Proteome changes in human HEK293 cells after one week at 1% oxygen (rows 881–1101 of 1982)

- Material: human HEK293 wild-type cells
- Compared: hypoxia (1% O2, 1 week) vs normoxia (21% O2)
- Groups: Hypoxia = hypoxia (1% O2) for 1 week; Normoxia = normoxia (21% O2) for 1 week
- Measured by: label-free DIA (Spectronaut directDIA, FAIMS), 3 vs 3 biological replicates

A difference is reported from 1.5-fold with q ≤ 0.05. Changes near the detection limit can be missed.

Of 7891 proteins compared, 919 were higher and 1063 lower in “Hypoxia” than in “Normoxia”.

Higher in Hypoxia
gene	protein	fold_change	consistent_replicates
TNFAIP1	BTB/POZ domain-containing adapter for CUL3-mediated RhoA degradation protein 2	1.9×	3/3
ADO	2-aminoethanethiol dioxygenase	1.9×	3/3
SHB	SH2 domain-containing adapter protein B	1.8×	3/3
ACSF3	Malonate--CoA ligase ACSF3, mitochondrial	1.8×	3/3
ENTR1	Endosome-associated-trafficking regulator 1	1.8×	3/3
CEP72	Centrosomal protein of 72 kDa	1.8×	3/3
MLYCD	Malonyl-CoA decarboxylase, mitochondrial	1.8×	3/3
LONP1	Lon protease homolog, mitochondrial	1.8×	3/3
NOVA2	RNA-binding protein Nova-2	1.8×	3/3
LMAN2L	VIP36-like protein	1.8×	3/3
THG1L	Probable tRNA(His) guanylyltransferase	1.8×	3/3
TMEM126B	Complex I assembly factor TMEM126B, mitochondrial	1.8×	3/3
MED26	Mediator of RNA polymerase II transcription subunit 26	1.8×	3/3
SNX33	Sorting nexin-33	1.8×	2/2
RDH13	Retinol dehydrogenase 13	1.8×	3/3
ZNF460	Zinc finger protein 460	1.8×	3/3
AGTRAP	Type-1 angiotensin II receptor-associated protein	1.8×	3/3
MAOB	Amine oxidase [flavin-containing] B	1.8×	3/3
SPR	Sepiapterin reductase	1.8×	3/3
WDCP	WD repeat and coiled-coil-containing protein	1.8×	3/3
TBL2	Transducin beta-like protein 2	1.8×	3/3
PEA15	Astrocytic phosphoprotein PEA-15	1.8×	3/3
ASPHD2	Aspartate beta-hydroxylase domain-containing protein 2	1.8×	3/3
FICD	Protein adenylyltransferase FICD	1.8×	3/3
CMTR1	Cap-specific mRNA (nucleoside-2'-O-)-methyltransferase 1	1.8×	3/3
SCARB2	Lysosome membrane protein 2	1.8×	3/3
HMOX1	Heme oxygenase 1	1.8×	3/3
ACSF2	Medium-chain acyl-CoA ligase ACSF2, mitochondrial	1.8×	3/3
MAN2B2	Epididymis-specific alpha-mannosidase	1.8×	3/3
LYRM1	LYR motif-containing protein 1	1.8×	3/3
RETSAT	All-trans-retinol 13,14-reductase	1.8×	3/3
CRK	Adapter molecule crk	1.8×	3/3
CLK4	Dual specificity protein kinase CLK4	1.8×	3/3
MECP2	Methyl-CpG-binding protein 2	1.8×	3/3
OGDH	2-oxoglutarate dehydrogenase complex component E1	1.8×	3/3
TUBB3	Tubulin beta-3 chain	1.8×	3/3
TMEM70	Transmembrane protein 70, mitochondrial	1.8×	3/3
CPEB4	Cytoplasmic polyadenylation element-binding protein 4	1.8×	3/3
MGST3	Glutathione S-transferase 3, mitochondrial	1.8×	3/3
LDHA	L-lactate dehydrogenase A chain	1.8×	3/3
STK38L	Serine/threonine-protein kinase 38-like	1.8×	3/3
MORC2	ATPase MORC2	1.8×	3/3
PRMT9	Protein arginine N-methyltransferase 9	1.8×	3/3
ARFGAP1	ADP-ribosylation factor GTPase-activating protein 1	1.8×	3/3
TIMM10B	Mitochondrial import inner membrane translocase subunit Tim10 B	1.8×	3/3
MAPK7	Mitogen-activated protein kinase 7	1.8×	3/3
DHRS7B	Dehydrogenase/reductase SDR family member 7B	1.8×	3/3
MAP2K3	Dual specificity mitogen-activated protein kinase kinase 3	1.8×	3/3
TPI1	Triosephosphate isomerase	1.8×	3/3
LAMTOR2	Ragulator complex protein LAMTOR2	1.8×	3/3
NKAPD1	Uncharacterized protein NKAPD1	1.8×	3/3
TMEM205	Transmembrane protein 205	1.8×	3/3
FRG1	Protein FRG1	1.8×	3/3
P2RX4	P2X purinoceptor 4	1.8×	3/3
ICMT	Protein-S-isoprenylcysteine O-methyltransferase	1.8×	3/3
PGRMC2	Membrane-associated progesterone receptor component 2	1.8×	3/3
MRM3	rRNA methyltransferase 3, mitochondrial	1.8×	3/3
NFKBIL1	NF-kappa-B inhibitor-like protein 1	1.8×	3/3
PFKP	ATP-dependent 6-phosphofructokinase, platelet type	1.8×	3/3
PPIF	Peptidyl-prolyl cis-trans isomerase F, mitochondrial	1.8×	3/3
MAX	Protein max	1.8×	3/3
ZNF579	Zinc finger protein 579	1.8×	3/3
CLK1	Dual specificity protein kinase CLK1	1.8×	3/3
ESRRA	Steroid hormone receptor ERR1	1.8×	3/3
NCBP2AS2	Protein NCBP2AS2	1.8×	3/3
TOMM40	Mitochondrial import receptor subunit TOM40 homolog	1.8×	3/3
SSBP1	Single-stranded DNA-binding protein, mitochondrial	1.8×	3/3
ABCB1	ATP-dependent translocase ABCB1	1.8×	3/3
CSNK2A2	Casein kinase II subunit alpha'	1.8×	3/3
MACROD1	ADP-ribose glycohydrolase MACROD1	1.8×	3/3
ING1	Inhibitor of growth protein 1	1.8×	3/3
ZSCAN25	Zinc finger and SCAN domain-containing protein 25	1.8×	3/3
PTPMT1	Phosphatidylglycerophosphatase and protein-tyrosine phosphatase 1	1.8×	3/3
BPHL	Serine hydrolase BPHL	1.8×	3/3
OXNAD1	Oxidoreductase NAD-binding domain-containing protein 1	1.8×	3/3
TMEM192	Transmembrane protein 192	1.8×	3/3
SLC33A1	Acetyl-coenzyme A transporter 1	1.8×	3/3
SRXN1	Sulfiredoxin-1	1.8×	3/3
OPA3	Optic atrophy 3 protein	1.8×	3/3
ABCB11	Bile salt export pump	1.8×	3/3
ALG2	Alpha-1,3/1,6-mannosyltransferase ALG2	1.8×	3/3
RHOG	Rho-related GTP-binding protein RhoG	1.8×	3/3
ARHGAP39	Rho GTPase-activating protein 39	1.8×	3/3
AGA	N(4)-(beta-N-acetylglucosaminyl)-L-asparaginase	1.8×	3/3
IBA57	Iron-sulfur cluster assembly factor IBA57, mitochondrial	1.8×	3/3
LRRC8E	Volume-regulated anion channel subunit LRRC8E	1.8×	3/3
DBT	Lipoamide acyltransferase component of branched-chain alpha-keto acid dehydrogenase complex, mitochondrial	1.8×	3/3
SLC19A2	Thiamine transporter 1	1.8×	3/3
CTSB	Cathepsin B	1.8×	3/3
TNFRSF10A	Tumor necrosis factor receptor superfamily member 10A	1.8×	3/3
CDR2L	Cerebellar degeneration-related protein 2-like	1.8×	3/3
SERPINB8	Serpin B8	1.8×	3/3
BTN2A1	Butyrophilin subfamily 2 member A1	1.8×	3/3
ACAD10	Acyl-CoA dehydrogenase family member 10	1.8×	3/3
COMT	Catechol O-methyltransferase	1.8×	3/3
PPP1R15B	Protein phosphatase 1 regulatory subunit 15B	1.8×	3/3
COA1	Cytochrome c oxidase assembly factor 1 homolog	1.8×	3/3
SLC25A32	Solute carrier family 25 member 32	1.8×	3/3
GTF2H3	General transcription factor IIH subunit 3	1.8×	3/3
GPT2	Alanine aminotransferase 2	1.8×	3/3
DECR2	Peroxisomal 2,4-dienoyl-CoA reductase [(3E)-enoyl-CoA-producing]	1.8×	3/3
C2CD4C	C2 calcium-dependent domain-containing protein 4C	1.8×	2/2
CDC42EP4	Cdc42 effector protein 4	1.8×	3/3
SLC15A4	Solute carrier family 15 member 4	1.8×	3/3
TMEM62	Transmembrane protein 62	1.8×	3/3
KRI1	Protein KRI1 homolog	1.8×	3/3
HOXB4	Homeobox protein Hox-B4	1.8×	3/3
C2CD2L	Phospholipid transfer protein C2CD2L	1.8×	3/3
TPX2	Targeting protein for Xklp2	1.8×	3/3
MTX1	Metaxin-1	1.8×	3/3
GAA	Lysosomal alpha-glucosidase	1.8×	3/3

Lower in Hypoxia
gene	name	fold_change	consistent_replicates
NDRG3	Protein NDRG3	1.9×	3/3
CBX2	Chromobox protein homolog 2	1.9×	3/3
SAPCD2	Suppressor APC domain-containing protein 2	1.9×	2/2
STK3	Serine/threonine-protein kinase 3	1.9×	3/3
C18orf21	UPF0711 protein C18orf21	1.9×	3/3
KMT2C	Histone-lysine N-methyltransferase 2C	1.9×	3/3
HERC1	Probable E3 ubiquitin-protein ligase HERC1	1.9×	2/2
NHS	Actin remodeling regulator NHS	1.9×	3/3
FGFR3	Fibroblast growth factor receptor 3	1.9×	3/3
SDF4	45 kDa calcium-binding protein	1.9×	3/3
PDE4DIP	Myomegalin	1.9×	3/3
ZDHHC17	Palmitoyltransferase ZDHHC17	1.9×	3/3
MINK1	Misshapen-like kinase 1	1.9×	3/3
CALCOCO2	Calcium-binding and coiled-coil domain-containing protein 2	1.9×	3/3
SSNA1	Microtubule nucleation factor SSNA1	1.9×	2/2
ZDHHC21	Palmitoyltransferase ZDHHC21	1.9×	3/3
PPP3R1	Calcineurin subunit B type 1	1.9×	3/3
GOLM1	Golgi membrane protein 1	1.9×	3/3
APBB1	Amyloid beta precursor protein binding family B member 1	1.9×	3/3
PRORP	Mitochondrial ribonuclease P catalytic subunit	1.9×	3/3
BCOR	BCL-6 corepressor	1.9×	3/3
ANKRD44	Serine/threonine-protein phosphatase 6 regulatory ankyrin repeat subunit B	1.9×	3/3
MIS18A	Protein Mis18-alpha	1.9×	3/3
ACAT2	Acetyl-CoA acetyltransferase, cytosolic	1.9×	3/3
DYNC2I1	Cytoplasmic dynein 2 intermediate chain 1	1.9×	3/3
ZFYVE16	Zinc finger FYVE domain-containing protein 16	1.9×	3/3
KNTC1	Kinetochore-associated protein 1	1.9×	3/3
ITPK1	Inositol-tetrakisphosphate 1-kinase	1.9×	3/3
CCDC186	Coiled-coil domain-containing protein 186	1.9×	3/3
VAV3	Guanine nucleotide exchange factor VAV3	1.9×	2/2
HTT	Huntingtin	1.9×	3/3
PHKA1	Phosphorylase b kinase regulatory subunit alpha, skeletal muscle isoform	1.9×	3/3
PAAT	ATPase PAAT	1.9×	3/3
UBN1	Ubinuclein-1	1.9×	3/3
NDST2	Bifunctional heparan sulfate N-deacetylase/N-sulfotransferase 2	1.9×	3/3
TICRR	Treslin	1.9×	3/3
BMPR1A	Bone morphogenetic protein receptor type-1A	1.9×	3/3
KIFBP	KIF-binding protein	1.9×	3/3
PTCD2	Pentatricopeptide repeat-containing protein 2, mitochondrial	1.9×	3/3
ACLY	ATP-citrate synthase	1.9×	3/3
RPS29	Small ribosomal subunit protein uS14	1.9×	3/3
MSMO1	Methylsterol monooxygenase 1	1.9×	3/3
SMYD3	Histone-lysine N-methyltransferase SMYD3	1.9×	3/3
ELP4	Elongator complex protein 4	1.9×	3/3
NPNT	Nephronectin	1.9×	3/3
PHC1	Polyhomeotic-like protein 1	1.9×	3/3
ARPP19	cAMP-regulated phosphoprotein 19	1.9×	3/3
EDRF1	Erythroid differentiation-related factor 1	1.9×	3/3
ATF2	Cyclic AMP-dependent transcription factor ATF-2	1.9×	2/2
YEATS2	YEATS domain-containing protein 2	1.9×	3/3
CASTOR2	Cytosolic arginine sensor for mTORC1 subunit 2	1.8×	3/3
MEX3B	RNA-binding protein MEX3B	1.8×	3/3
GULP1	PTB domain-containing engulfment adapter protein 1	1.8×	3/3
CCDC14	Coiled-coil domain-containing protein 14	1.8×	3/3
NUF2	Kinetochore protein Nuf2	1.8×	3/3
C19orf25	UPF0449 protein C19orf25	1.8×	3/3
FBXO45	F-box/SPRY domain-containing protein 1	1.8×	3/3
EXO1	Exonuclease 1	1.8×	3/3
SLC16A7	Monocarboxylate transporter 2	1.8×	3/3
SCMH1	Polycomb protein SCMH1	1.8×	3/3
ITM2C	Integral membrane protein 2C	1.8×	3/3
MALSU1	Mitochondrial assembly of ribosomal large subunit protein 1	1.8×	3/3
UTRN	Utrophin	1.8×	3/3
CELF2	CUGBP Elav-like family member 2	1.8×	3/3
PLCB1	1-phosphatidylinositol 4,5-bisphosphate phosphodiesterase beta-1	1.8×	3/3
NDFIP1	NEDD4 family-interacting protein 1	1.8×	3/3
KCT2	Keratinocyte-associated transmembrane protein 2	1.8×	3/3
OBSL1	Obscurin-like protein 1	1.8×	3/3
FAM234B	Protein FAM234B	1.8×	3/3
NOB1	RNA-binding protein NOB1	1.8×	3/3
SLC12A2	Solute carrier family 12 member 2	1.8×	3/3
TMEM131	Transmembrane protein 131	1.8×	3/3
GGNBP2	Gametogenetin-binding protein 2	1.8×	3/3
NEPRO	Nucleolus and neural progenitor protein	1.8×	3/3
SNX17	Sorting nexin-17	1.8×	3/3
TAF10	Transcription initiation factor TFIID subunit 10	1.8×	3/3
GAB1	GRB2-associated-binding protein 1	1.8×	3/3
MYO10	Unconventional myosin-X	1.8×	3/3
MDFIC	MyoD family inhibitor domain-containing protein	1.8×	3/3
CNOT6	CCR4-NOT transcription complex subunit 6	1.8×	3/3
GNG2	Guanine nucleotide-binding protein G(I)/G(S)/G(O) subunit gamma-2	1.8×	3/3
WWP2	NEDD4-like E3 ubiquitin-protein ligase WWP2	1.8×	3/3
IGSF3	Immunoglobulin superfamily member 3	1.8×	3/3
MBIP	MAP3K12-binding inhibitory protein 1	1.8×	3/3
FBXO38	F-box only protein 38	1.8×	3/3
DENND4A	C-myc promoter-binding protein	1.8×	3/3
SECISBP2L	Selenocysteine insertion sequence-binding protein 2-like	1.8×	3/3
DIP2C	Disco-interacting protein 2 homolog C	1.8×	3/3
TIMP1	Metalloproteinase inhibitor 1	1.8×	3/3
PTPRM	Receptor-type tyrosine-protein phosphatase mu	1.8×	3/3
GGCX	Vitamin K-dependent gamma-carboxylase	1.8×	3/3
MAPKAPK2	MAP kinase-activated protein kinase 2	1.8×	3/3
C12orf57	Protein C10	1.8×	2/2
TCTN3	Tectonic-3	1.8×	3/3
ATAD5	ATPase family AAA domain-containing protein 5	1.8×	3/3
PDK2	[Pyruvate dehydrogenase (acetyl-transferring)] kinase isozyme 2, mitochondrial	1.8×	3/3
PXMP4	Peroxisomal membrane protein 4	1.8×	3/3
GNPTAB	N-acetylglucosamine-1-phosphotransferase subunits alpha/beta	1.8×	2/2
DMD	Dystrophin	1.8×	3/3
BAMBI	BMP and activin membrane-bound inhibitor homolog	1.8×	2/2
REST	RE1-silencing transcription factor	1.8×	3/3
SREBF2	Sterol regulatory element-binding protein 2	1.8×	3/3
EDEM3	ER degradation-enhancing alpha-mannosidase-like protein 3	1.8×	3/3
PHKG2	Phosphorylase b kinase gamma catalytic chain, liver/testis isoform	1.8×	3/3
Mgu	Uroporphyrinogen-III synthase	1.8×	3/3
MTG1	Mitochondrial ribosome-associated GTPase 1	1.8×	3/3
CDKN2AIPNL	CDKN2AIP N-terminal-like protein	1.8×	3/3
SNUPN	Snurportin-1	1.8×	3/3
IGSF8	Immunoglobulin superfamily member 8	1.8×	3/3
PTPRK	Receptor-type tyrosine-protein phosphatase kappa	1.8×	3/3